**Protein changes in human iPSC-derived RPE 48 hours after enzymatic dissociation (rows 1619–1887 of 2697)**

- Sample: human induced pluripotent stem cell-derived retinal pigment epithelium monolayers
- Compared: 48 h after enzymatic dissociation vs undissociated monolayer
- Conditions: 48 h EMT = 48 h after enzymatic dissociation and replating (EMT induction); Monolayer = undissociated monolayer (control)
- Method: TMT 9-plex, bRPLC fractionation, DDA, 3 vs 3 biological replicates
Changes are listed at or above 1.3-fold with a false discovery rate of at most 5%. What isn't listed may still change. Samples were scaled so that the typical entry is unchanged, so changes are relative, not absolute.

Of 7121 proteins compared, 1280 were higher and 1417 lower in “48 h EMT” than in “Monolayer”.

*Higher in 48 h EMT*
- HAUS5 HAUS augmin-like complex subunit 5  1.4-fold
- INPP4B Inositol polyphosphate 4-phosphatase type II  1.4-fold
- TTC12 Tetratricopeptide repeat protein 12  1.4-fold
- BAG3 BAG family molecular chaperone regulator 3  1.4-fold
- CSPG4 Chondroitin sulfate proteoglycan 4  1.4-fold
- RPS12 Small ribosomal subunit protein eS12  1.4-fold
- RPS11 Small ribosomal subunit protein uS17  1.4-fold
- CCT4 T-complex protein 1 subunit delta  1.4-fold
- KLHL5 Kelch-like protein 5  1.4-fold
- TBRG4 FAST kinase domain-containing protein 4  1.4-fold
- EIF1AD Probable RNA-binding protein EIF1AD  1.4-fold
- TMA7 Translation machinery-associated protein 7  1.4-fold
- SSBP4 Single-stranded DNA-binding protein 4  1.4-fold
- SPTY2D1 Protein SPT2 homolog  1.4-fold
- FAM83B Protein FAM83B  1.4-fold
- JAK1 Tyrosine-protein kinase JAK1  1.4-fold
- PRKAR1B cAMP-dependent protein kinase type I-beta regulatory subunit  1.4-fold
- EIF1AX/EIF1AY Eukaryotic translation initiation factor 1A, X-chromosomal  1.4-fold
- RBMS2 RNA-binding motif, single-stranded-interacting protein 2  1.4-fold
- USP28 Ubiquitin carboxyl-terminal hydrolase 28  1.4-fold
- RAB13 Ras-related protein Rab-13  1.4-fold
- CCDC50 Coiled-coil domain-containing protein 50  1.4-fold
- NUDCD1 NudC domain-containing protein 1  1.4-fold
- PDCL3 Phosducin-like protein 3  1.4-fold
- IGFBP3 Insulin-like growth factor-binding protein 3  1.4-fold
- CETN2 Centrin-2  1.4-fold
- PAWR PRKC apoptosis WT1 regulator protein  1.4-fold
- FADS2 Acyl-CoA 6-desaturase  1.4-fold
- NUS1 Dehydrodolichyl diphosphate synthase complex subunit NUS1  1.4-fold
- NSUN2 RNA cytosine C(5)-methyltransferase NSUN2  1.4-fold
- RPL31 Large ribosomal subunit protein eL31  1.4-fold
- POLR1B DNA-directed RNA polymerase I subunit RPA2  1.4-fold
- EIF3A Eukaryotic translation initiation factor 3 subunit A  1.4-fold
- TPM2 Tropomyosin beta chain  1.4-fold
- RBM3 RNA-binding protein 3  1.4-fold
- BEND3 BEN domain-containing protein 3  1.4-fold
- FRYL Protein furry homolog-like  1.4-fold
- TRMT1L tRNA (guanine(27)-N(2))-dimethyltransferase  1.4-fold
- XIAP E3 ubiquitin-protein ligase XIAP  1.4-fold
- SLC7A1 High affinity cationic amino acid transporter 1  1.4-fold
- DHX34 Probable ATP-dependent RNA helicase DHX34  1.4-fold
- NABP2/NABP1 SOSS complex subunit B1  1.4-fold
- RPL9 Large ribosomal subunit protein uL6  1.4-fold
- SMN1 Survival motor neuron protein  1.4-fold
- OLA1 Obg-like ATPase 1  1.4-fold
- PPP2R3A Serine/threonine-protein phosphatase 2A regulatory subunit B'' subunit alpha  1.4-fold
- PEG10 Retrotransposon-derived protein PEG10  1.4-fold
- BMP2K BMP-2-inducible protein kinase  1.4-fold
- PDCD2L Programmed cell death protein 2-like  1.4-fold
- TCP1 T-complex protein 1 subunit alpha  1.4-fold
- EXOSC7 Exosome complex component RRP42  1.4-fold
- TMEM214 Transmembrane protein 214  1.4-fold
- RPS2 Small ribosomal subunit protein uS5  1.4-fold
- GLS Glutaminase kidney isoform, mitochondrial  1.4-fold
- UBE2G2 Ubiquitin-conjugating enzyme E2 G2  1.4-fold
- PSMG1 Proteasome assembly chaperone 1  1.4-fold
- TGS1 Trimethylguanosine synthase  1.4-fold
- DCUN1D3 DCN1-like protein 3  1.4-fold
- FNIP1 Folliculin-interacting protein 1  1.4-fold
- ERI1 3'-5' exoribonuclease 1  1.4-fold
- ACTG1 Actin, cytoplasmic 2  1.4-fold
- CCT5 T-complex protein 1 subunit epsilon  1.4-fold
- EIF5 Eukaryotic translation initiation factor 5  1.4-fold
- RNASEH2A Ribonuclease H2 subunit A  1.4-fold
- RFT1 Man(5)GlcNAc(2)-PP-dolichol translocation protein RFT1  1.4-fold
- ZFP36L2 mRNA decay activator protein ZFP36L2  1.4-fold
- GFPT1 Glutamine--fructose-6-phosphate aminotransferase [isomerizing] 1  1.4-fold
- RPS15 Small ribosomal subunit protein uS19  1.4-fold
- KIAA1143 Uncharacterized protein KIAA1143  1.4-fold
- RPS6KA4 Ribosomal protein S6 kinase alpha-4  1.4-fold
- DST Dystonin  1.4-fold
- RPS27 Small ribosomal subunit protein eS27  1.4-fold
- NKTR NK-tumor recognition protein  1.4-fold
- CCDC124 Coiled-coil domain-containing protein 124  1.4-fold
- CACYBP Calcyclin-binding protein  1.4-fold
- TGIF1 Homeobox protein TGIF1  1.4-fold
- VAV2 Guanine nucleotide exchange factor VAV2  1.4-fold
- TRIR Telomerase RNA component interacting RNase  1.4-fold
- RPL7L1 Ribosomal protein uL30-like  1.4-fold
- EIF4B Eukaryotic translation initiation factor 4B  1.4-fold
- PKN1 Serine/threonine-protein kinase N1  1.4-fold
- YTHDF3 YTH domain-containing family protein 3  1.4-fold
- RPS26/RPS26P11 Small ribosomal subunit protein eS26  1.4-fold
- PRORP Mitochondrial ribonuclease P catalytic subunit  1.4-fold
- NOP9 Nucleolar protein 9  1.4-fold
- BRD7 Bromodomain-containing protein 7  1.4-fold
- METAP2 Methionine aminopeptidase 2  1.4-fold
- MRPS35 Small ribosomal subunit protein mS35  1.4-fold
- ANKRD13A Ankyrin repeat domain-containing protein 13A  1.4-fold
- EXOSC2 Exosome complex component RRP4  1.4-fold
- CDK6 Cyclin-dependent kinase 6  1.4-fold
- PMS1 PMS1 protein homolog 1  1.4-fold
- TCAF1 TRPM8 channel-associated factor 1  1.4-fold
- TNPO1 Transportin-1  1.4-fold
- NES Nestin  1.4-fold
- ZGPAT Zinc finger CCCH-type with G patch domain-containing protein  1.4-fold
- RPAP3 RNA polymerase II-associated protein 3  1.4-fold
- PEX13 Peroxisomal membrane protein PEX13  1.4-fold
- CHMP3 Charged multivesicular body protein 3  1.4-fold
- EBNA1BP2 Probable rRNA-processing protein EBP2  1.4-fold
- MRPS28 Small ribosomal subunit protein bS1m  1.4-fold
- CEP43 Centrosomal protein 43  1.4-fold
- TENT4B Terminal nucleotidyltransferase 4B  1.4-fold
- RPS17 Small ribosomal subunit protein eS17  1.4-fold
- NOL8 Nucleolar protein 8  1.4-fold
- PUM3 Pumilio homolog 3  1.4-fold
- CTTNBP2NL CTTNBP2 N-terminal-like protein  1.4-fold
- FAM76A Protein FAM76A  1.4-fold
- SYF2 Pre-mRNA-splicing factor SYF2  1.4-fold
- GPN3 GPN-loop GTPase 3  1.4-fold
- ENSA Alpha-endosulfine  1.4-fold
- HECTD1 E3 ubiquitin-protein ligase HECTD1  1.4-fold
- MDN1 Midasin  1.4-fold
- CSRP2 Cysteine and glycine-rich protein 2  1.4-fold
- ITPKC Inositol-trisphosphate 3-kinase C  1.4-fold
- MYL6 Myosin light polypeptide 6  1.4-fold
- RPSA Small ribosomal subunit protein uS2  1.4-fold
- GAS7 Growth arrest-specific protein 7  1.4-fold
- NPM1 Nucleophosmin  1.4-fold
- EIF4E Eukaryotic translation initiation factor 4E  1.4-fold
- ATXN2L Ataxin-2-like protein  1.4-fold
- KRR1 KRR1 small subunit processome component homolog  1.4-fold
- FN1 Fibronectin  1.4-fold
- NCBP1 Nuclear cap-binding protein subunit 1  1.4-fold
- RPS14 Small ribosomal subunit protein uS11  1.4-fold
- DDX56 Probable ATP-dependent RNA helicase DDX56  1.4-fold
- HNRNPF Heterogeneous nuclear ribonucleoprotein F  1.4-fold
- METTL2B tRNA N(3)-cytidine methyltransferase METTL2B  1.4-fold
- PTGES3 Prostaglandin E synthase 3  1.4-fold
- SRFBP1 Serum response factor-binding protein 1  1.4-fold
- MAP4K5 Mitogen-activated protein kinase kinase kinase kinase 5  1.4-fold
- ORC5 Origin recognition complex subunit 5  1.4-fold
- ANAPC10 Anaphase-promoting complex subunit 10  1.4-fold
- CCT7 T-complex protein 1 subunit eta  1.4-fold

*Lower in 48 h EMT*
- SMARCAL1 SWI/SNF-related matrix-associated actin-dependent regulator of chromatin subfamily A-like protein 1  1.5-fold
- ATP5PB ATP synthase peripheral stalk subunit b, mitochondrial  1.5-fold
- DIPK1A Divergent protein kinase domain 1A  1.5-fold
- ANK3 Ankyrin-3  1.5-fold
- MRC2 C-type mannose receptor 2  1.5-fold
- NUCB2 Nucleobindin-2  1.5-fold
- ACADS Short-chain specific acyl-CoA dehydrogenase, mitochondrial  1.5-fold
- CANX Calnexin  1.5-fold
- HPS1 BLOC-3 complex member HPS1  1.5-fold
- NDRG1 Protein NDRG1  1.5-fold
- ABHD17B Alpha/beta hydrolase domain-containing protein 17B  1.5-fold
- SLC39A6 Zinc transporter ZIP6  1.5-fold
- MTFP1 Mitochondrial fission process protein 1  1.5-fold
- BBS4 BBSome complex member BBS4  1.5-fold
- ENO2 Gamma-enolase  1.5-fold
- ABCA3 Phospholipid-transporting ATPase ABCA3  1.5-fold
- PHPT1 14 kDa phosphohistidine phosphatase  1.5-fold
- DHRS3 Short-chain dehydrogenase/reductase 3  1.5-fold
- NAPRT Nicotinate phosphoribosyltransferase  1.5-fold
- RAB7A Ras-related protein Rab-7a  1.5-fold
- PFKL ATP-dependent 6-phosphofructokinase, liver type  1.5-fold
- DMXL1 DmX-like protein 1  1.5-fold
- ZFAND2B AN1-type zinc finger protein 2B  1.5-fold
- SLC38A9 Neutral amino acid transporter 9  1.5-fold
- RP2 Protein XRP2  1.5-fold
- UAP1L1 UDP-N-acetylhexosamine pyrophosphorylase-like protein 1  1.5-fold
- GLB1L Beta-galactosidase-1-like protein  1.5-fold
- TTC17 Tetratricopeptide repeat protein 17  1.5-fold
- PGM1 Phosphoglucomutase-1  1.5-fold
- TIAM2 Rho guanine nucleotide exchange factor TIAM2  1.5-fold
- EPHX1 Epoxide hydrolase 1  1.5-fold
- CTH Cystathionine gamma-lyase  1.5-fold
- HADHB Trifunctional enzyme subunit beta, mitochondrial  1.5-fold
- TMEM245 Transmembrane protein 245  1.5-fold
- GRAMD4 GRAM domain-containing protein 4  1.5-fold
- SLC45A2 Membrane-associated transporter protein  1.5-fold
- HDAC10 Polyamine deacetylase HDAC10  1.5-fold
- ALAD Delta-aminolevulinic acid dehydratase  1.5-fold
- AKAP17A A-kinase anchor protein 17A  1.5-fold
- GAA Lysosomal alpha-glucosidase  1.5-fold
- ECH1 Delta(3,5)-Delta(2,4)-dienoyl-CoA isomerase, mitochondrial  1.5-fold
- HSPA1L Heat shock 70 kDa protein 1-like  1.5-fold
- NDUFA12 NADH dehydrogenase [ubiquinone] 1 alpha subcomplex subunit 12  1.5-fold
- CMTM4 CKLF-like MARVEL transmembrane domain-containing protein 4  1.5-fold
- LNPEP Leucyl-cystinyl aminopeptidase  1.5-fold
- NPEPL1 Probable aminopeptidase NPEPL1  1.5-fold
- ITGAV Integrin alpha-V  1.5-fold
- MTMR8 Phosphatidylinositol-3,5-bisphosphate 3-phosphatase MTMR8  1.5-fold
- ERMP1 Endoplasmic reticulum metallopeptidase 1  1.5-fold
- HYCC1 Hyccin  1.5-fold
- TMEM268 Transmembrane protein 268  1.5-fold
- EDIL3 EGF-like repeat and discoidin I-like domain-containing protein 3  1.5-fold
- MAOA Amine oxidase [flavin-containing] A  1.5-fold
- PDK2 [Pyruvate dehydrogenase (acetyl-transferring)] kinase isozyme 2, mitochondrial  1.4-fold
- PDGFRB Platelet-derived growth factor receptor beta  1.4-fold
- SPG21 Maspardin  1.4-fold
- TMEM94 Transmembrane protein 94  1.4-fold
- C11orf54 Ester hydrolase C11orf54  1.4-fold
- NSFL1C NSFL1 cofactor p47  1.4-fold
- ALDH9A1 4-trimethylaminobutyraldehyde dehydrogenase  1.4-fold
- RAB39B Ras-related protein Rab-39B  1.4-fold
- ACOT2 Acyl-coenzyme A thioesterase 2, mitochondrial  1.4-fold
- ATP6V1C2 V-type proton ATPase subunit C 2  1.4-fold
- PPM1H Protein phosphatase 1H  1.4-fold
- UTRN Utrophin  1.4-fold
- CTSZ Cathepsin Z  1.4-fold
- WDR91 WD repeat-containing protein 91  1.4-fold
- AGO3 Protein argonaute-3  1.4-fold
- MATN2 Matrilin-2  1.4-fold
- EML2 Echinoderm microtubule-associated protein-like 2  1.4-fold
- HINT3 Adenosine 5'-monophosphoramidase HINT3  1.4-fold
- BCL2L13 Bcl-2-like protein 13  1.4-fold
- UQCRQ Cytochrome b-c1 complex subunit 8  1.4-fold
- PTER N-acetyltaurine hydrolase  1.4-fold
- TBL1X/TBL1Y F-box-like/WD repeat-containing protein TBL1X  1.4-fold
- AGO1 Protein argonaute-1  1.4-fold
- CFI Complement factor I  1.4-fold
- GSTK1 Glutathione S-transferase kappa 1  1.4-fold
- ABCD4 Lysosomal cobalamin transporter ABCD4  1.4-fold
- NUDT14 Uridine diphosphate glucose pyrophosphatase NUDT14  1.4-fold
- HDHD3 Haloacid dehalogenase-like hydrolase domain-containing protein 3  1.4-fold
- TMEM231 Transmembrane protein 231  1.4-fold
- RPS6KA5 Ribosomal protein S6 kinase alpha-5  1.4-fold
- GUSB Beta-glucuronidase  1.4-fold
- NDUFS8 NADH dehydrogenase [ubiquinone] iron-sulfur protein 8, mitochondrial  1.4-fold
- STRIP2 Striatin-interacting protein 2  1.4-fold
- SLITRK5 SLIT and NTRK-like protein 5  1.4-fold
- CMBL Carboxymethylenebutenolidase homolog  1.4-fold
- ITGA7 Integrin alpha-7  1.4-fold
- TMEM120A Transmembrane protein 120A  1.4-fold
- AEBP1 Adipocyte enhancer-binding protein 1  1.4-fold
- PLEKHA2 Pleckstrin homology domain-containing family A member 2  1.4-fold
- ATP5F1C ATP synthase F(1) complex subunit gamma, mitochondrial  1.4-fold
- ZCCHC3 Zinc finger CCHC domain-containing protein 3  1.4-fold
- ACP6 Lysophosphatidic acid phosphatase type 6  1.4-fold
- KIAA1191 Putative monooxygenase p33MONOX  1.4-fold
- GCLC Glutamate--cysteine ligase catalytic subunit  1.4-fold
- COL4A1 Collagen alpha-1(IV) chain  1.4-fold
- NCOR2 Nuclear receptor corepressor 2  1.4-fold
- GABARAPL2 Gamma-aminobutyric acid receptor-associated protein-like 2  1.4-fold
- HADHA Trifunctional enzyme subunit alpha, mitochondrial  1.4-fold
- CYB5R2 NADH-cytochrome b5 reductase 2  1.4-fold
- STIM2 Stromal interaction molecule 2  1.4-fold
- PBXIP1 Pre-B-cell leukemia transcription factor-interacting protein 1  1.4-fold
- LYPLAL1 Lysophospholipase-like protein 1  1.4-fold
- SLC25A23 Mitochondrial adenyl nucleotide antiporter SLC25A23  1.4-fold
- NDFIP1 NEDD4 family-interacting protein 1  1.4-fold
- COL4A2 Collagen alpha-2(IV) chain  1.4-fold
- SORBS2 Sorbin and SH3 domain-containing protein 2  1.4-fold
- TCIRG1 V-type proton ATPase 116 kDa subunit a 3  1.4-fold
- MBLAC2 Acyl-coenzyme A thioesterase MBLAC2  1.4-fold
- FIS1 Mitochondrial fission 1 protein  1.4-fold
- WWP1 NEDD4-like E3 ubiquitin-protein ligase WWP1  1.4-fold
- FBXL20 F-box/LRR-repeat protein 20  1.4-fold
- MAN2A1 Alpha-mannosidase 2  1.4-fold
- NIPSNAP3A Protein NipSnap homolog 3A  1.4-fold
- AKR1A1 Aldo-keto reductase family 1 member A1  1.4-fold
- CLCN7 H(+)/Cl(-) exchange transporter 7  1.4-fold
- C3orf33 Protein C3orf33  1.4-fold
- MPC1 Mitochondrial pyruvate carrier 1  1.4-fold
- LMNB2 Lamin-B2  1.4-fold
- TANGO2 Transport and Golgi organization protein 2 homolog  1.4-fold
- SLC25A21 Mitochondrial 2-oxodicarboxylate carrier  1.4-fold
- SMPD3 Sphingomyelin phosphodiesterase 3  1.4-fold
- NDUFA6 NADH dehydrogenase [ubiquinone] 1 alpha subcomplex subunit 6  1.4-fold
- PRMT6 Protein arginine N-methyltransferase 6  1.4-fold
- RAB29 Ras-related protein Rab-7L1  1.4-fold
- NUCKS1 Nuclear ubiquitous casein and cyclin-dependent kinase substrate 1  1.4-fold
- ALDH3A2 Aldehyde dehydrogenase family 3 member A2  1.4-fold
- COX5A Cytochrome c oxidase subunit 5A, mitochondrial  1.4-fold
- RAB21 Ras-related protein Rab-21  1.4-fold
- HOMER2 Homer protein homolog 2  1.4-fold
- DHRS13 Dehydrogenase/reductase SDR family member 13  1.4-fold
- RAB14 Ras-related protein Rab-14  1.4-fold
- RRAGD Ras-related GTP-binding protein D  1.4-fold